**Protein abundance in etoposide-induced senescent human WI-38 fibroblasts [1-229 of 2519]**

WI-38 human lung fibroblasts were pushed into senescence with etoposide, a topoisomerase II inhibitor that causes DNA double-strand breaks and permanent growth arrest. The cells were then transfected with a non-targeting control siRNA and harvested 72 h later. Whole-cell lysates were measured with isobaric TMTpro labelling.

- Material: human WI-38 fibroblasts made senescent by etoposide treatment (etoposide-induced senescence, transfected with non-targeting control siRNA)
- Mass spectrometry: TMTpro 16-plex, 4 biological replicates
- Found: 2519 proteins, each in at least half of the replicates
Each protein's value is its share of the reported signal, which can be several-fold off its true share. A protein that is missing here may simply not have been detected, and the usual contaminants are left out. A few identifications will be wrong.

gene	accession	protein name	share (ppm)
VIM	P08670	Vimentin	24000
PLEC	Q15149	Plectin	22000
MYH9	P35579	Myosin-9	19000
ACTB	P60709	Actin, cytoplasmic 1	19000
AHNAK	Q09666	Neuroblast differentiation-associated protein AHNAK	17000
FLNA	P21333	Filamin-A	14000
GAPDH	P04406	Glyceraldehyde-3-phosphate dehydrogenase	12000
PKM	P14618	Pyruvate kinase PKM	10000
ANXA2	P07355	Annexin A2	9900
FN1	P02751	Fibronectin	9700
LMNA	P02545	Prelamin-A/C	7500
VCL	P18206	Vinculin	7300
TLN1	Q9Y490	Talin-1	7100
MSN	P26038	Moesin	7000
HSPA5	P11021	Endoplasmic reticulum chaperone BiP	6900
TUBA1C	Q9BQE3	Tubulin alpha-1C chain	6800
HSP90B1	P14625	Endoplasmin	6800
TUBB4B	P68371	Tubulin beta-4B chain	6700
ANXA6	P08133	Annexin A6	6600
ACTN4	O43707	Alpha-actinin-4	6600
HSPA8	P11142	Heat shock cognate 71 kDa protein	6500
P4HB	P07237	Protein disulfide-isomerase	6200
ANXA5	P08758	Annexin A5	6100
RRBP1	Q9P2E9	Ribosome-binding protein 1	5700
CKAP4	Q07065	Cytoskeleton-associated protein 4	5700
CLTC	Q00610	Clathrin heavy chain 1	5500
EEF1A1	P68104	Elongation factor 1-alpha 1	5100
CALR	P27797	Calreticulin	5100
SPTAN1	Q13813	Spectrin alpha chain, non-erythrocytic 1	4900
PDIA3	P30101	Protein disulfide-isomerase A3	4800
HSP90AB1	P08238	Heat shock protein HSP 90-beta	4500
SERPINH1	P50454	Serpin H1	4500
ENO1	P06733	Alpha-enolase	4500
DYNC1H1	Q14204	Cytoplasmic dynein 1 heavy chain 1	4400
EEF2	P13639	Elongation factor 2	4300
GSN	P06396	Gelsolin	4300
NCL	P19338	Nucleolin	3700
ANXA1	P04083	Annexin A1	3700
FLNB	O75369	Filamin-B	3700
ALDOA	P04075	Fructose-bisphosphate aldolase A	3600
MAP4	P27816	Microtubule-associated protein 4	3600
ACTN1	P12814	Alpha-actinin-1	3500
SPTBN1	Q01082	Spectrin beta chain, non-erythrocytic 1	3400
IQGAP1	P46940	Ras GTPase-activating-like protein IQGAP1	3400
MVP	Q14764	Major vault protein	3400
LDHA	P00338	L-lactate dehydrogenase A chain	3300
PGK1	P00558	Phosphoglycerate kinase 1	3200
CAP1	Q01518	Adenylyl cyclase-associated protein 1	3200
YWHAZ	P63104	14-3-3 protein zeta/delta	3000
VCP	P55072	Transitional endoplasmic reticulum ATPase	3000
PPIA	P62937	Peptidyl-prolyl cis-trans isomerase A	3000
TPI1	P60174	Triosephosphate isomerase	3000
UCHL1	P09936	Ubiquitin carboxyl-terminal hydrolase isozyme L1	2900
PRDX1	Q06830	Peroxiredoxin-1	2900
ACTC1	P68032	Actin, alpha cardiac muscle 1	2900
MYOF	Q9NZM1	Myoferlin	2900
COL6A3	P12111	Collagen alpha-3(VI) chain	2700
TAGLN	Q01995	Transgelin	2700
PPIB	P23284	Peptidyl-prolyl cis-trans isomerase B	2600
WDR1	O75083	WD repeat-containing protein 1	2600
HSPD1	P10809	60 kDa heat shock protein, mitochondrial	2500
UBA1	P22314	Ubiquitin-like modifier-activating enzyme 1	2400
ATP5F1A	P25705	ATP synthase F(1) complex subunit alpha, mitochondrial	2300
UBA52	P62987	Ubiquitin-ribosomal protein eL40 fusion protein	2300
HSPA1A	P0DMV8	Heat shock 70 kDa protein 1A	2300
MAP1B	P46821	Microtubule-associated protein 1B	2300
ANPEP	P15144	Aminopeptidase N	2200
ITGB1	P05556	Integrin beta-1	2200
PFN1	P07737	Profilin-1	2200
NME2	P22392	Nucleoside diphosphate kinase B	2200
H2BC12	O60814	Histone H2B type 1-K	2200
RPS3	P23396	Small ribosomal subunit protein uS3	2200
PGAM1	P18669	Phosphoglycerate mutase 1	2200
ATP5F1B	P06576	ATP synthase F(1) complex subunit beta, mitochondrial	2100
HSP90AA1	P07900	Heat shock protein HSP 90-alpha	2100
ACLY	P53396	ATP-citrate synthase	2100
DPYSL2	Q16555	Dihydropyrimidinase-related protein 2	2100
CANX	P27824	Calnexin	2100
LGALS1	P09382	Galectin-1	2100
PLIN3	O60664	Perilipin-3	2000
CFL1	P23528	Cofilin-1	2000
THBS1	P07996	Thrombospondin-1	2000
SND1	Q7KZF4	Staphylococcal nuclease domain-containing protein 1	2000
HSPB1	P04792	Heat shock protein beta-1	2000
RPN1	P04843	Dolichyl-diphosphooligosaccharide--protein glycosyltransferase subunit 1	2000
GARS1	P41250	Glycine--tRNA ligase	1900
HADHA	P40939	Trifunctional enzyme subunit alpha, mitochondrial	1900
HSPA9	P38646	Stress-70 protein, mitochondrial	1900
VDAC1	P21796	Non-selective voltage-gated ion channel VDAC1	1900
TKT	P29401	Transketolase	1900
MX1	P20591	Interferon-induced GTP-binding protein Mx1	1900
PDIA4	P13667	Protein disulfide-isomerase A4	1900
HNRNPA2B1	P22626	Heterogeneous nuclear ribonucleoproteins A2/B1	1900
HNRNPK	P61978	Heterogeneous nuclear ribonucleoprotein K	1900
CTTN	Q14247	Src substrate cortactin	1900
COL1A1	P02452	Collagen alpha-1(I) chain	1900
EIF4A1	P60842	Eukaryotic initiation factor 4A-I	1900
CAV1	Q03135	Caveolin-1	1900
ATP1A1	P05023	Sodium/potassium-transporting ATPase subunit alpha-1	1800
TUBB	P07437	Tubulin beta chain	1800
MYO1C	O00159	Unconventional myosin-Ic	1800
AKR1B1	P15121	Aldo-keto reductase family 1 member B1	1800
RPL4	P36578	Large ribosomal subunit protein uL4	1800
CAVIN1	Q6NZI2	Caveolae-associated protein 1	1800
GDI2	P50395	Rab GDP dissociation inhibitor beta	1700
RTN4	Q9NQC3	Reticulon-4	1700
HEXB	P07686	Beta-hexosaminidase subunit beta	1700
MAP1A	P78559	Microtubule-associated protein 1A	1700
GANAB	Q14697	Neutral alpha-glucosidase AB	1700
RPL3	P39023	Large ribosomal subunit protein uL3	1700
MYLK	Q15746	Myosin light chain kinase, smooth muscle	1700
NPM1	P06748	Nucleophosmin	1700
FSCN1	Q16658	Fascin	1600
DPP4	P27487	Dipeptidyl peptidase 4	1600
YWHAE	P62258	14-3-3 protein epsilon	1600
RPL6	Q02878	Large ribosomal subunit protein eL6	1600
ACTR3	P61158	Actin-related protein 3	1600
RPS2	P15880	Small ribosomal subunit protein uS5	1600
CNN2	Q99439	Calponin-2	1600
TGM2	P21980	Protein-glutamine gamma-glutamyltransferase 2	1500
RPS3A	P61247	Small ribosomal subunit protein eS1	1500
EEF1G	P26641	Elongation factor 1-gamma	1500
C3	P01024	Complement C3	1500
CALD1	Q05682	Caldesmon	1500
TALDO1	P37837	Transaldolase	1500
HNRNPU	Q00839	Heterogeneous nuclear ribonucleoprotein U	1500
H1-4	P10412	Histone H1.4	1500
HSPA4	P34932	Heat shock 70 kDa protein 4	1500
RAB1A	P62820	Ras-related protein Rab-1A	1500
CCT8	P50990	T-complex protein 1 subunit theta	1500
PLS3	P13797	Plastin-3	1500
HDLBP	Q00341	Vigilin	1500
TPM1	P09493	Tropomyosin alpha-1 chain	1500
NES	P48681	Nestin	1400
CORO1C	Q9ULV4	Coronin-1C	1400
YWHAG	P61981	14-3-3 protein gamma	1400
CAPZB	P47756	F-actin-capping protein subunit beta	1400
ASPH	Q12797	Aspartyl/asparaginyl beta-hydroxylase	1400
RPS9	P46781	Small ribosomal subunit protein uS4	1400
PYGB	P11216	Glycogen phosphorylase, brain form	1400
NT5E	P21589	5'-nucleotidase	1400
EHD1	Q9H4M9	EH domain-containing protein 1	1400
PRKCSH	P14314	Glucosidase 2 subunit beta	1300
CCT3	P49368	T-complex protein 1 subunit gamma	1300
PDCD6IP	Q8WUM4	Programmed cell death 6-interacting protein	1300
SEPTIN11	Q9NVA2	Septin-11	1300
MYH10	P35580	Myosin-10	1300
VDAC2	P45880	Non-selective voltage-gated ion channel VDAC2	1300
COPA	P53621	Coatomer subunit alpha	1300
TUBB6	Q9BUF5	Tubulin beta-6 chain	1300
PDIA6	Q15084	Protein disulfide-isomerase A6	1300
GSTP1	P09211	Glutathione S-transferase P	1300
SCARB2	Q14108	Lysosome membrane protein 2	1300
CD44	P16070	CD44 antigen	1300
COTL1	Q14019	Coactosin-like protein	1300
RAB7A	P51149	Ras-related protein Rab-7a	1300
H4C1	P62805	Histone H4	1300
CCT2	P78371	T-complex protein 1 subunit beta	1300
STAT1	P42224	Signal transducer and activator of transcription 1-alpha/beta	1300
PRDX2	P32119	Peroxiredoxin-2	1300
SOD2	P04179	Superoxide dismutase [Mn], mitochondrial	1300
HNRNPA1	P09651	Heterogeneous nuclear ribonucleoprotein A1	1200
CLIC1	O00299	Chloride intracellular channel protein 1	1200
BCAP31	P51572	B-cell receptor-associated protein 31	1200
EIF3A	Q14152	Eukaryotic translation initiation factor 3 subunit A	1200
NPEPPS	P55786	Puromycin-sensitive aminopeptidase	1200
PRDX6	P30041	Peroxiredoxin-6	1200
COPB2	P35606	Coatomer subunit beta'	1200
CTSD	P07339	Cathepsin D	1200
AP2B1	P63010	AP-2 complex subunit beta	1200
AP2A1	O95782	AP-2 complex subunit alpha-1	1200
HADHB	P55084	Trifunctional enzyme subunit beta, mitochondrial	1200
SEPTIN2	Q15019	Septin-2	1200
SEPTIN9	Q9UHD8	Septin-9	1200
HNRNPC	P07910	Heterogeneous nuclear ribonucleoproteins C1/C2	1200
EIF5A	P63241	Eukaryotic translation initiation factor 5A-1	1200
TGFBI	Q15582	Transforming growth factor-beta-induced protein ig-h3	1200
RPS4X	P62701	Small ribosomal subunit protein eS4, X isoform	1200
EPB41L3	Q9Y2J2	Band 4.1-like protein 3	1100
PFKP	Q01813	ATP-dependent 6-phosphofructokinase, platelet type	1100
XRCC6	P12956	X-ray repair cross-complementing protein 6	1100
ARPC2	O15144	Actin-related protein 2/3 complex subunit 2	1100
ATP2B4	P23634	Plasma membrane calcium-transporting ATPase 4	1100
C4A	P0C0L4	Complement C4-A	1100
CCT5	P48643	T-complex protein 1 subunit epsilon	1100
EIF4G1	Q04637	Eukaryotic translation initiation factor 4 gamma 1	1100
ARHGDIA	P52565	Rho GDP-dissociation inhibitor 1	1100
EZR	P15311	Ezrin	1100
TNC	P24821	Tenascin	1100
CCT6A	P40227	T-complex protein 1 subunit zeta	1100
LDHB	P07195	L-lactate dehydrogenase B chain	1100
LAP3	P28838	Cytosol aminopeptidase	1100
GSTO1	P78417	Glutathione S-transferase omega-1	1100
KTN1	Q86UP2	Kinectin	1100
EHD2	Q9NZN4	EH domain-containing protein 2	1100
TXNRD1	Q16881	Thioredoxin reductase 1, cytoplasmic	1100
MDH2	P40926	Malate dehydrogenase, mitochondrial	1100
GPI	P06744	Glucose-6-phosphate isomerase	1100
RPL7A	P62424	Large ribosomal subunit protein eL8	1100
PCBP1	Q15365	Poly(rC)-binding protein 1	1100
HYOU1	Q9Y4L1	Hypoxia up-regulated protein 1	1100
FKBP10	Q96AY3	Peptidyl-prolyl cis-trans isomerase FKBP10	1000
ATP2A2	P16615	Sarcoplasmic/endoplasmic reticulum calcium ATPase 2	1000
ANXA4	P09525	Annexin A4	1000
PABPC1	P11940	Polyadenylate-binding protein 1	1000
P4HA1	P13674	Prolyl 4-hydroxylase subunit alpha-1	1000
TXNDC5	Q8NBS9	Thioredoxin domain-containing protein 5	1000
CCT7	Q99832	T-complex protein 1 subunit eta	1000
G6PD	P11413	Glucose-6-phosphate 1-dehydrogenase	1000
HNRNPM	P52272	Heterogeneous nuclear ribonucleoprotein M	990
ARF4	P18085	ADP-ribosylation factor 4	990
AHCY	P23526	Adenosylhomocysteinase	980
RACK1	P63244	Small ribosomal subunit protein RACK1	970
ILF3	Q12906	Interleukin enhancer-binding factor 3	970
RPL7	P18124	Large ribosomal subunit protein uL30	970
PARK7	Q99497	Parkinson disease protein 7	960
SERPINB6	P35237	Serpin B6	960
SLC25A6	P12236	ADP/ATP translocase 3	950
SERPINE1	P05121	Plasminogen activator inhibitor 1	950
PSMD2	Q13200	26S proteasome non-ATPase regulatory subunit 2	940
HNRNPA3	P51991	Heterogeneous nuclear ribonucleoprotein A3	940
TCP1	P17987	T-complex protein 1 subunit alpha	940
CYB5R3	P00387	NADH-cytochrome b5 reductase 3	930
RAN	P62826	GTP-binding nuclear protein Ran	930
APMAP	Q9HDC9	Adipocyte plasma membrane-associated protein	920
SEPTIN7	Q16181	Septin-7	910
ADH5	P11766	Alcohol dehydrogenase class-3	910
ARCN1	P48444	Coatomer subunit delta	910
P4HA2	O15460	Prolyl 4-hydroxylase subunit alpha-2	900

The most abundant proteins are cytoskeletal and adhesion components such as vimentin, plectin, myosin-9, filamins, talin and vinculin, together with glycolytic enzymes. Fibronectin and collagen-processing ER proteins such as SERPINH1 and P4HB rank high, as expected for matrix-producing fibroblasts.